Sus scrofa XP_020922253.1 collagen alpha-1(XV) chain

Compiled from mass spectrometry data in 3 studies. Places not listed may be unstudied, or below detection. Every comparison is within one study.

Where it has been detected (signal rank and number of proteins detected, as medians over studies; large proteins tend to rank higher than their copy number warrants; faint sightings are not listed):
* skeletal muscle (thigh): no. 420 of 1700 (1 study)
* skeletal muscle (upper arm): no. 420 of 1600 (1 study)
* biceps femoris muscle: no. 410 of 910 (1 study)
* triceps brachii muscle: no. 440 of 950 (1 study)
* skeletal muscle: no. 660 of 1800 (2 studies, 550 to 780)
* muscle satellite cells: no. 1000 of 2700 (1 study)
* heart: no. 760 of 1300 (2 studies, 610 to 900)

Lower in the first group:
* DMD exon 52 deletion vs wild type, 4 months old, in skeletal muscle of domestic pigs: quantified only in WT 4 months (n=4)